== GLYMA_19G130800 Glutamine amidotransferase type-2 domain-containing protein in Glycine max [I1N8S9] ==

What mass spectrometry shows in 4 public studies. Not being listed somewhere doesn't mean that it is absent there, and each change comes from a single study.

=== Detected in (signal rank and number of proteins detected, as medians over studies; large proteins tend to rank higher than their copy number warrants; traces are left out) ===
leaf; #200 of 1800 (3 studies)
leaf (Glycine max with Tetranychus urticae); #180 of 840 (1 study)
root; #870 of 5500 (1 study)